## Glucosamine 6-phosphate N-acetyltransferase (GNPNAT1), Canis lupus

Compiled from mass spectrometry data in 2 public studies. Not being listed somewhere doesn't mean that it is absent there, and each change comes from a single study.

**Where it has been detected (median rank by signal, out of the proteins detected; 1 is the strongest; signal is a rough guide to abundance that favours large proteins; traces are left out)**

• endothelial colony-forming cells	rank 1400 of 7200 (1 study)

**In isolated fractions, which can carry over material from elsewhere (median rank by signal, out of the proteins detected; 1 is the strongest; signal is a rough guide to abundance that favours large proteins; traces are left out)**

• distal colon, mucus	rank 400 of 3600 (1 study)
• cecum, mucus	rank 440 of 2700 (1 study)
• proximal colon, mucus	rank 780 of 3200 (1 study)